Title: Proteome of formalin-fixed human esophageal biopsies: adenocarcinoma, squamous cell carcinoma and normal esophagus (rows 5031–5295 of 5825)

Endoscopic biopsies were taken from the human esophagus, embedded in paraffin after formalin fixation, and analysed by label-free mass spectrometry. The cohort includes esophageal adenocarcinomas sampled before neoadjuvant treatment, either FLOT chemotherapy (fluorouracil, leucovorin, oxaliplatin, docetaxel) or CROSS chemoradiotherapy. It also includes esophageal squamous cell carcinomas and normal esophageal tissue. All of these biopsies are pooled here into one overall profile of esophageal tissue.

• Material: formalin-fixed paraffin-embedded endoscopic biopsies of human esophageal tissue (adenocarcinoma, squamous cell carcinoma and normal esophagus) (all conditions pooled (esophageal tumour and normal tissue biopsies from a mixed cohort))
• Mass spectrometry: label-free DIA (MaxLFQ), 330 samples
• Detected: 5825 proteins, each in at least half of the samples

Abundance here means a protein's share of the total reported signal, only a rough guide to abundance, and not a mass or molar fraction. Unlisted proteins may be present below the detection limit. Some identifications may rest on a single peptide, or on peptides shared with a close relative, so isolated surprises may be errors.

INAVA (Innate immunity activator protein): 6.6 ppm, seen in 210 of 330; CLYBL (Citramalyl-CoA lyase, mitochondrial): 6.6 ppm, seen in 178 of 330; GINS3 (DNA replication complex GINS protein PSF3): 6.6 ppm, seen in 261 of 330; URB2 (Unhealthy ribosome biogenesis protein 2 homolog): 6.6 ppm, seen in 255 of 330; RNF220 (E3 ubiquitin-protein ligase RNF220): 6.6 ppm, seen in 213 of 330; SLC17A5 (Sialin): 6.6 ppm, seen in 253 of 330; GUCY1B1 (Guanylate cyclase soluble subunit beta-1): 6.6 ppm, seen in 256 of 330; MECR (Enoyl-[acyl-carrier-protein] reductase, mitochondrial): 6.6 ppm, seen in 266 of 330; RNF181 (E3 ubiquitin-protein ligase RNF181): 6.6 ppm, seen in 237 of 330; HPS6 (BLOC-2 complex member HPS6): 6.6 ppm, seen in 275 of 330; BPIFA1 (BPI fold-containing family A member 1): 6.6 ppm, seen in 198 of 330; AXL (Tyrosine-protein kinase receptor UFO): 6.5 ppm, seen in 235 of 330; RCC1L (RCC1-like G exchanging factor-like protein): 6.5 ppm, seen in 257 of 330; KLHL42 (Kelch-like protein 42): 6.5 ppm, seen in 243 of 330; KIF2C (Kinesin-like protein KIF2C): 6.5 ppm, seen in 235 of 330; MTHFS (5-formyltetrahydrofolate cyclo-ligase): 6.5 ppm, seen in 233 of 330; PITX1 (Pituitary homeobox 1): 6.5 ppm, seen in 174 of 330; UCKL1 (Uridine-cytidine kinase-like 1): 6.5 ppm, seen in 293 of 330; PPP4R2 (Serine/threonine-protein phosphatase 4 regulatory subunit 2): 6.5 ppm, seen in 301 of 330; RTF2 (Replication termination factor 2): 6.5 ppm, seen in 296 of 330; BORCS7 (BLOC-1-related complex subunit 7): 6.5 ppm, seen in 216 of 330; MRPS11 (Small ribosomal subunit protein uS11m): 6.4 ppm, seen in 295 of 330; ZFYVE26 (Zinc finger FYVE domain-containing protein 26): 6.4 ppm, seen in 240 of 330; TMEM63B (Mechanosensitive cation channel TMEM63B): 6.4 ppm, seen in 184 of 330; PIK3C3 (Phosphatidylinositol 3-kinase catalytic subunit type 3): 6.4 ppm, seen in 204 of 330.
BLMH (Bleomycin hydrolase): 6.4 ppm, seen in 224 of 330; SNF8 (Vacuolar-sorting protein SNF8): 6.4 ppm, seen in 202 of 330; SLC30A6 (Zinc transporter 6): 6.4 ppm, seen in 247 of 330; CDKN2A (Cyclin-dependent kinase inhibitor 2A): 6.3 ppm, seen in 293 of 330; GPC6 (Glypican-6): 6.3 ppm, seen in 245 of 330; LRATD2 (Protein LRATD2): 6.3 ppm, seen in 211 of 330; MTFMT (Methionyl-tRNA formyltransferase, mitochondrial): 6.3 ppm, seen in 219 of 330; SEPTIN5 (Septin-5): 6.3 ppm, seen in 230 of 330; ZNF24 (Zinc finger protein 24): 6.3 ppm, seen in 228 of 330; EP300 (Histone acetyltransferase p300): 6.3 ppm, seen in 286 of 330; NLRC3 (NLR family CARD domain-containing protein 3): 6.3 ppm, seen in 234 of 330; SQLE (Squalene monooxygenase): 6.3 ppm, seen in 221 of 330; DIPK2A (Divergent protein kinase domain 2A): 6.3 ppm, seen in 194 of 330; SLC20A2 (Sodium-dependent phosphate transporter 2): 6.3 ppm, seen in 276 of 330; MTHFSD (Methenyltetrahydrofolate synthase domain-containing protein): 6.3 ppm, seen in 211 of 330; ZNFX1 (NFX1-type zinc finger-containing protein 1): 6.2 ppm, seen in 274 of 330; SEPTIN1 (Septin-1): 6.2 ppm, seen in 307 of 330; ZC3H7A (Zinc finger CCCH domain-containing protein 7A): 6.2 ppm, seen in 287 of 330; THOC1 (THO complex subunit 1): 6.2 ppm, seen in 298 of 330; FAM32A (Protein FAM32A): 6.2 ppm, seen in 184 of 330; ABI3BP (Target of Nesh-SH3): 6.2 ppm, seen in 229 of 330; CTSK (Cathepsin K): 6.2 ppm, seen in 221 of 330; PALMD (Palmdelphin): 6.2 ppm, seen in 257 of 330; UBAP2 (Ubiquitin-associated protein 2): 6.2 ppm, seen in 301 of 330; PIP4P2 (Type 2 phosphatidylinositol 4,5-bisphosphate 4-phosphatase): 6.2 ppm, seen in 285 of 330.
MICALL1 (MICAL-like protein 1): 6.1 ppm, seen in 281 of 330; CD300A (CMRF35-like molecule 8): 6.1 ppm, seen in 268 of 330; CTDSPL2 (CTD small phosphatase-like protein 2): 6.1 ppm, seen in 304 of 330; GEMIN4 (Gem-associated protein 4): 6.1 ppm, seen in 289 of 330; PBK (Lymphokine-activated killer T-cell-originated protein kinase): 6.1 ppm, seen in 256 of 330; FASTKD2 (FAST kinase domain-containing protein 2, mitochondrial): 6.1 ppm, seen in 199 of 330; P3H3 (Prolyl 3-hydroxylase 3): 6.1 ppm, seen in 242 of 330; C19orf12 (Protein C19orf12): 6.1 ppm, seen in 214 of 330; PEX14 (Peroxisomal membrane protein PEX14): 6.1 ppm, seen in 303 of 330; RRP7A (Ribosomal RNA-processing protein 7 homolog A): 6.1 ppm, seen in 179 of 330; USP36 (Ubiquitin carboxyl-terminal hydrolase 36): 6.1 ppm, seen in 192 of 330; LILRB2 (Leukocyte immunoglobulin-like receptor subfamily B member 2): 6.1 ppm, seen in 173 of 330; KIF22 (Kinesin-like protein KIF22): 6.1 ppm, seen in 176 of 330; TPD52L1 (Tumor protein D53): 6.1 ppm, seen in 213 of 330; SIGIRR (Single Ig IL-1-related receptor): 6.1 ppm, seen in 255 of 330; FASTKD5 (FAST kinase domain-containing protein 5, mitochondrial): 6 ppm, seen in 201 of 330; TARBP1 (tRNA (guanosine(18)-2'-O)-methyltransferase TARBP1): 6 ppm, seen in 286 of 330; SLC7A1 (High affinity cationic amino acid transporter 1): 6 ppm, seen in 243 of 330; MBD3 (Methyl-CpG-binding domain protein 3): 6 ppm, seen in 177 of 330; RAB6D (Ras-related protein Rab-6D): 6 ppm, seen in 269 of 330; ADD2 (Beta-adducin): 6 ppm, seen in 178 of 330; CDK12 (Cyclin-dependent kinase 12): 6 ppm, seen in 295 of 330; TAF8 (Transcription initiation factor TFIID subunit 8): 6 ppm, seen in 184 of 330; CYB561 (Transmembrane ascorbate-dependent reductase CYB561): 6 ppm, seen in 191 of 330; NAV1 (Neuron navigator 1): 6 ppm, seen in 254 of 330.
MED29 (Mediator of RNA polymerase II transcription subunit 29): 6 ppm, seen in 199 of 330; FAM98A (Protein FAM98A): 6 ppm, seen in 263 of 330; ANKRD13A (Ankyrin repeat domain-containing protein 13A): 6 ppm, seen in 238 of 330; TSPAN9 (Tetraspanin-9): 6 ppm, seen in 220 of 330; RANBP10 (Ran-binding protein 10): 6 ppm, seen in 263 of 330; REXO4 (RNA exonuclease 4): 6 ppm, seen in 209 of 330; FAM20B (Glycosaminoglycan xylosylkinase): 6 ppm, seen in 260 of 330; DMXL1 (DmX-like protein 1): 5.9 ppm, seen in 264 of 330; EXOSC7 (Exosome complex component RRP42): 5.9 ppm, seen in 304 of 330; ADAMTSL4 (ADAMTS-like protein 4): 5.9 ppm, seen in 198 of 330; ARHGAP25 (Rho GTPase-activating protein 25): 5.9 ppm, seen in 263 of 330; BOD1L1 (Biorientation of chromosomes in cell division protein 1-like 1): 5.9 ppm, seen in 302 of 330; RSRC1 (Serine/Arginine-related protein 53): 5.9 ppm, seen in 256 of 330; MSMO1 (Methylsterol monooxygenase 1): 5.9 ppm, seen in 315 of 330; SNRPF (Small nuclear ribonucleoprotein F): 5.9 ppm, seen in 262 of 330; PTCD2 (Pentatricopeptide repeat-containing protein 2, mitochondrial): 5.9 ppm, seen in 228 of 330; MUC4 (Mucin-4): 5.9 ppm, seen in 175 of 330; SNCA (Alpha-synuclein): 5.9 ppm, seen in 203 of 330; PHPT1 (14 kDa phosphohistidine phosphatase): 5.9 ppm, seen in 245 of 330; MT-ND5 (NADH-ubiquinone oxidoreductase chain 5): 5.9 ppm, seen in 206 of 330; CROT (Peroxisomal carnitine O-octanoyltransferase): 5.9 ppm, seen in 246 of 330; ARHGEF11 (Rho guanine nucleotide exchange factor 11): 5.9 ppm, seen in 301 of 330; B4GAT1 (Beta-1,4-glucuronyltransferase 1): 5.9 ppm, seen in 191 of 330; PTTG1IP (Pituitary tumor-transforming gene 1 protein-interacting protein): 5.9 ppm, seen in 189 of 330; SIPA1L1 (Signal-induced proliferation-associated 1-like protein 1): 5.9 ppm, seen in 266 of 330.
AMFR (E3 ubiquitin-protein ligase AMFR): 5.9 ppm, seen in 242 of 330; ZMYND11 (Zinc finger MYND domain-containing protein 11): 5.8 ppm, seen in 272 of 330; REG1A (Lithostathine-1-alpha): 5.8 ppm, seen in 168 of 330; PRPSAP1 (Phosphoribosyl pyrophosphate synthase-associated protein 1): 5.8 ppm, seen in 301 of 330; KRI1 (Protein KRI1 homolog): 5.8 ppm, seen in 200 of 330; LHPP (Phospholysine phosphohistidine inorganic pyrophosphate phosphatase): 5.8 ppm, seen in 188 of 330; KIAA1143 (Uncharacterized protein KIAA1143): 5.8 ppm, seen in 265 of 330; UGGT2 (UDP-glucose:glycoprotein glucosyltransferase 2): 5.8 ppm, seen in 254 of 330; CIR1 (Corepressor interacting with RBPJ 1): 5.8 ppm, seen in 244 of 330; DNAJA4 (DnaJ homolog subfamily A member 4): 5.8 ppm, seen in 260 of 330; CYSRT1 (Cysteine-rich tail protein 1): 5.8 ppm, seen in 210 of 330; RELB (Transcription factor RelB): 5.8 ppm, seen in 223 of 330; RAPGEF6 (Rap guanine nucleotide exchange factor 6): 5.8 ppm, seen in 217 of 330; HLA-DPA1 (HLA class II histocompatibility antigen, DP alpha 1 chain): 5.7 ppm, seen in 201 of 330; SLC30A5 (Proton-coupled zinc antiporter SLC30A5): 5.7 ppm, seen in 213 of 330; AURKB (Aurora kinase B): 5.7 ppm, seen in 275 of 330; TMEM70 (Transmembrane protein 70, mitochondrial): 5.7 ppm, seen in 253 of 330; HMG20A (High mobility group protein 20A): 5.7 ppm, seen in 185 of 330; UNC13B (Protein unc-13 homolog B): 5.7 ppm, seen in 170 of 330; GGACT (Gamma-glutamylaminecyclotransferase): 5.7 ppm, seen in 184 of 330; DERL2 (Derlin-2): 5.7 ppm, seen in 235 of 330; CSNK1G1 (Casein kinase I isoform gamma-1): 5.7 ppm, seen in 266 of 330; SSBP3 (Single-stranded DNA-binding protein 3): 5.7 ppm, seen in 283 of 330; FAM8A1 (Protein FAM8A1): 5.7 ppm, seen in 283 of 330; CTU1 (Cytoplasmic tRNA 2-thiolation protein 1): 5.7 ppm, seen in 217 of 330.
NAT14 (Probable N-acetyltransferase 14): 5.6 ppm, seen in 254 of 330; GIPC2 (PDZ domain-containing protein GIPC2): 5.6 ppm, seen in 207 of 330; ELP6 (Elongator complex protein 6): 5.6 ppm, seen in 250 of 330; KYNU (Kynureninase): 5.6 ppm, seen in 209 of 330; DDX28 (Probable ATP-dependent RNA helicase DDX28): 5.6 ppm, seen in 184 of 330; GET4 (Golgi to ER traffic protein 4 homolog): 5.6 ppm, seen in 267 of 330; FNBP4 (Formin-binding protein 4): 5.6 ppm, seen in 271 of 330; FOSL2 (Fos-related antigen 2): 5.6 ppm, seen in 286 of 330; AIF1L (Allograft inflammatory factor 1-like): 5.6 ppm, seen in 222 of 330; COX6A1 (Cytochrome c oxidase subunit 6A1, mitochondrial): 5.6 ppm, seen in 194 of 330; CERS6 (Ceramide synthase 6): 5.6 ppm, seen in 166 of 330; GGT5 (Glutathione hydrolase 5 proenzyme): 5.6 ppm, seen in 243 of 330; PRAG1 (Inactive tyrosine-protein kinase PRAG1): 5.6 ppm, seen in 294 of 330; IVNS1ABP (Influenza virus NS1A-binding protein): 5.5 ppm, seen in 189 of 330; STAM (Signal transducing adapter molecule 1): 5.5 ppm, seen in 224 of 330; APLP2 (Amyloid beta precursor like protein 2): 5.5 ppm, seen in 217 of 330; GPX7 (Glutathione peroxidase 7): 5.5 ppm, seen in 241 of 330; GATAD2B (Transcriptional repressor p66-beta): 5.5 ppm, seen in 277 of 330; KANK3 (KN motif and ankyrin repeat domain-containing protein 3): 5.5 ppm, seen in 277 of 330; ACAD10 (Acyl-CoA dehydrogenase family member 10): 5.5 ppm, seen in 208 of 330; COIL (Coilin): 5.5 ppm, seen in 313 of 330; MED1 (Mediator of RNA polymerase II transcription subunit 1): 5.5 ppm, seen in 320 of 330; CD5 (T-cell surface glycoprotein CD5): 5.5 ppm, seen in 234 of 330; NMD3 (60S ribosomal export protein NMD3): 5.5 ppm, seen in 272 of 330; AMY1A (Alpha-amylase 1): 5.5 ppm, seen in 286 of 330.
HSPA13 (Heat shock 70 kDa protein 13): 5.5 ppm, seen in 191 of 330; AKAP10 (A-kinase anchor protein 10, mitochondrial): 5.5 ppm, seen in 215 of 330; CDC27 (Cell division cycle protein 27 homolog): 5.5 ppm, seen in 196 of 330; AGAP3 (Arf-GAP with GTPase, ANK repeat and PH domain-containing protein 3): 5.5 ppm, seen in 283 of 330; PEX6 (Peroxisomal ATPase PEX6): 5.5 ppm, seen in 235 of 330; SLFN11 (Schlafen family member 11): 5.5 ppm, seen in 178 of 330; GOSR2 (Golgi SNAP receptor complex member 2): 5.5 ppm, seen in 251 of 330; PAFAH2 (Platelet-activating factor acetylhydrolase 2, cytoplasmic): 5.5 ppm, seen in 229 of 330; QSOX2 (Sulfhydryl oxidase 2): 5.4 ppm, seen in 183 of 330; RICTOR (Rapamycin-insensitive companion of mTOR): 5.4 ppm, seen in 196 of 330; WAC (WW domain-containing adapter protein with coiled-coil): 5.4 ppm, seen in 254 of 330; MAU2 (MAU2 chromatid cohesion factor homolog): 5.4 ppm, seen in 312 of 330; SCAF4 (SR-related and CTD-associated factor 4): 5.4 ppm, seen in 250 of 330; DENND2B (DENN domain-containing protein 2B): 5.4 ppm, seen in 269 of 330; YJU2 (Splicing factor YJU2): 5.4 ppm, seen in 186 of 330; PROC (Vitamin K-dependent protein C): 5.4 ppm, seen in 229 of 330; PRORP (Mitochondrial ribonuclease P catalytic subunit): 5.4 ppm, seen in 290 of 330; EXOC3L2 (Exocyst complex component 3-like protein 2): 5.4 ppm, seen in 207 of 330; SMAD4 (Mothers against decapentaplegic homolog 4): 5.4 ppm, seen in 207 of 330; DNM1 (Dynamin-1): 5.4 ppm, seen in 247 of 330; SH2D3A (SH2 domain-containing protein 3A): 5.4 ppm, seen in 178 of 330; KDM1B (Lysine-specific histone demethylase 2): 5.4 ppm, seen in 285 of 330; ZNF148 (Zinc finger protein 148): 5.4 ppm, seen in 202 of 330; ESF1 (ESF1 homolog): 5.4 ppm, seen in 257 of 330; FLG (Filaggrin): 5.4 ppm, seen in 263 of 330.
VPS37B (Vacuolar protein sorting-associated protein 37B): 5.4 ppm, seen in 303 of 330; NR2C2 (Nuclear receptor subfamily 2 group C member 2): 5.4 ppm, seen in 197 of 330; OSCAR (Osteoclast-associated immunoglobulin-like receptor): 5.3 ppm, seen in 215 of 330; SMDT1 (Essential MCU regulator, mitochondrial): 5.3 ppm, seen in 189 of 330; FAM136A (Protein FAM136A): 5.3 ppm, seen in 165 of 330; SHROOM3 (Protein Shroom3): 5.3 ppm, seen in 167 of 330; TMOD1 (Tropomodulin-1): 5.3 ppm, seen in 192 of 330; HIRA (Protein HIRA): 5.3 ppm, seen in 225 of 330; PIBF1 (Progesterone-induced-blocking factor 1): 5.3 ppm, seen in 184 of 330; ITPK1 (Inositol-tetrakisphosphate 1-kinase): 5.3 ppm, seen in 179 of 330; UGT1A8 (UDP-glucuronosyltransferase 1A8): 5.3 ppm, seen in 180 of 330; OARD1 (ADP-ribose glycohydrolase OARD1): 5.3 ppm, seen in 219 of 330; ERCC5 (DNA excision repair protein ERCC-5): 5.3 ppm, seen in 274 of 330; PPP1R10 (Serine/threonine-protein phosphatase 1 regulatory subunit 10): 5.3 ppm, seen in 243 of 330; TSPAN15 (Tetraspanin-15): 5.3 ppm, seen in 191 of 330; RIDA (2-iminobutanoate/2-iminopropanoate deaminase): 5.3 ppm, seen in 175 of 330; METTL1 (tRNA (guanine-N(7)-)-methyltransferase): 5.3 ppm, seen in 257 of 330; RAMAC (RNA guanine-N7 methyltransferase activating subunit): 5.3 ppm, seen in 255 of 330; HMGA2 (High mobility group protein HMGI-C): 5.3 ppm, seen in 221 of 330; ARAP3 (Arf-GAP with Rho-GAP domain, ANK repeat and PH domain-containing protein 3): 5.3 ppm, seen in 285 of 330; FCSK (L-fucose kinase): 5.3 ppm, seen in 267 of 330; SLC35E1 (Solute carrier family 35 member E1): 5.3 ppm, seen in 266 of 330; NOS3 (Nitric oxide synthase 3): 5.3 ppm, seen in 289 of 330; SH3BP4 (SH3 domain-binding protein 4): 5.2 ppm, seen in 202 of 330; MBD1 (Methyl-CpG-binding domain protein 1): 5.2 ppm, seen in 289 of 330.
KIF13A (Kinesin-like protein KIF13A): 5.2 ppm, seen in 229 of 330; C8orf33 (UPF0488 protein C8orf33): 5.2 ppm, seen in 202 of 330; NME6 (Nucleoside diphosphate kinase 6): 5.2 ppm, seen in 228 of 330; ZSWIM8 (Zinc finger SWIM domain-containing protein 8): 5.2 ppm, seen in 242 of 330; SLC27A2 (Long-chain fatty acid transport protein 2): 5.2 ppm, seen in 195 of 330; LOXL2 (Lysyl oxidase homolog 2): 5.2 ppm, seen in 170 of 330; TRMT112 (Multifunctional methyltransferase subunit TRM112-like protein): 5.2 ppm, seen in 216 of 330; RPAP3 (RNA polymerase II-associated protein 3): 5.2 ppm, seen in 240 of 330; CDC42BPA (Serine/threonine-protein kinase MRCK alpha): 5.1 ppm, seen in 178 of 330; CCZ1B/CCZ1 (Vacuolar fusion protein CCZ1 homolog B): 5.1 ppm, seen in 209 of 330; GNPDA2 (Glucosamine-6-phosphate deaminase 2): 5.1 ppm, seen in 197 of 330; EPHA1 (Ephrin type-A receptor 1): 5.1 ppm, seen in 167 of 330; RBBP6 (E3 ubiquitin-protein ligase RBBP6): 5.1 ppm, seen in 289 of 330; TRAPPC10 (Trafficking protein particle complex subunit 10): 5.1 ppm, seen in 250 of 330; AP5B1 (AP-5 complex subunit beta-1): 5.1 ppm, seen in 211 of 330; RAB38 (Ras-related protein Rab-38): 5.1 ppm, seen in 173 of 330; KPRP (Keratinocyte proline-rich protein): 5.1 ppm, seen in 236 of 330; MRFAP1 (MORF4 family-associated protein 1): 5.1 ppm, seen in 226 of 330; TBC1D2 (TBC1 domain family member 2A): 5.1 ppm, seen in 241 of 330; MCAT (Malonyl-CoA-acyl carrier protein transacylase, mitochondrial): 5.1 ppm, seen in 217 of 330; MYO19 (Unconventional myosin-XIX): 5.1 ppm, seen in 190 of 330; PRAM1 (PML-RARA-regulated adapter molecule 1): 5.1 ppm, seen in 179 of 330; NCF1B/NCF1C/NCF1 (Putative neutrophil cytosol factor 1B): 5.1 ppm, seen in 249 of 330; C11orf98 (Uncharacterized protein C11orf98): 5 ppm, seen in 176 of 330; CWC27 (Spliceosome-associated protein CWC27 homolog): 5 ppm, seen in 188 of 330.
NOP53 (Ribosome biogenesis protein NOP53): 5 ppm, seen in 181 of 330; PIGO (GPI ethanolamine phosphate transferase 3, catalytic subunit): 5 ppm, seen in 224 of 330; POLA2 (DNA polymerase alpha subunit B): 5 ppm, seen in 165 of 330; MT-CO3 (Cytochrome c oxidase subunit 3): 5 ppm, seen in 307 of 330; FAAH (Fatty-acid amide hydrolase 1): 5 ppm, seen in 244 of 330; PRNP (Major prion protein): 5 ppm, seen in 230 of 330; TBC1D4 (TBC1 domain family member 4): 5 ppm, seen in 275 of 330; TRIM38 (E3 ubiquitin-protein ligase TRIM38): 5 ppm, seen in 306 of 330; GSDME (Gasdermin-E): 5 ppm, seen in 240 of 330; KIN (DNA/RNA-binding protein KIN17): 5 ppm, seen in 253 of 330; TNS4 (Tensin-4): 5 ppm, seen in 201 of 330; MST1 (Hepatocyte growth factor-like protein): 5 ppm, seen in 245 of 330; ZNF385A (Zinc finger protein 385A): 5 ppm, seen in 208 of 330; GNAO1 (Guanine nucleotide-binding protein G(o) subunit alpha): 5 ppm, seen in 168 of 330; PRRC1 (Protein PRRC1): 5 ppm, seen in 234 of 330; PALD1 (Paladin): 4.9 ppm, seen in 246 of 330; MRPS24 (Small ribosomal subunit protein uS3m): 4.9 ppm, seen in 262 of 330; OXR1 (Oxidation resistance protein 1): 4.9 ppm, seen in 235 of 330; SMG7 (Nonsense-mediated mRNA decay factor SMG7): 4.9 ppm, seen in 280 of 330; SIRT5 (NAD-dependent protein deacylase sirtuin-5, mitochondrial): 4.9 ppm, seen in 251 of 330; EPM2AIP1 (EPM2A-interacting protein 1): 4.9 ppm, seen in 283 of 330; YIPF3 (Protein YIPF3): 4.9 ppm, seen in 170 of 330; BLTP2 (Bridge-like lipid transfer protein family member 2): 4.9 ppm, seen in 225 of 330; TTC9 (Tetratricopeptide repeat protein 9A): 4.9 ppm, seen in 197 of 330; RNASEH2B (Ribonuclease H2 subunit B): 4.9 ppm, seen in 206 of 330.
UBL7 (Ubiquitin-like protein 7): 4.9 ppm, seen in 254 of 330; CHAF1B (Chromatin assembly factor 1 subunit B): 4.8 ppm, seen in 226 of 330; ARHGEF17 (Rho guanine nucleotide exchange factor 17): 4.8 ppm, seen in 238 of 330; SS18 (Protein SSXT): 4.8 ppm, seen in 167 of 330; HOPX (Homeodomain-only protein): 4.8 ppm, seen in 176 of 330; PLXNB1 (Plexin-B1): 4.8 ppm, seen in 211 of 330; SRGAP1 (SLIT-ROBO Rho GTPase-activating protein 1): 4.8 ppm, seen in 289 of 330; PHF6 (PHD finger protein 6): 4.8 ppm, seen in 209 of 330; CCL20 (C-C motif chemokine 20): 4.8 ppm, seen in 178 of 330; PDPK1 (3-phosphoinositide-dependent protein kinase 1): 4.8 ppm, seen in 290 of 330; UBL3 (Ubiquitin-like protein 3): 4.8 ppm, seen in 250 of 330; MTMR3 (Phosphatidylinositol-3,5-bisphosphate 3-phosphatase MTMR3): 4.8 ppm, seen in 282 of 330; OSTC (Oligosaccharyltransferase complex subunit OSTC): 4.8 ppm, seen in 199 of 330; CRP (C-reactive protein): 4.8 ppm, seen in 168 of 330; ATE1 (Arginyl-tRNA--protein transferase 1): 4.8 ppm, seen in 211 of 330.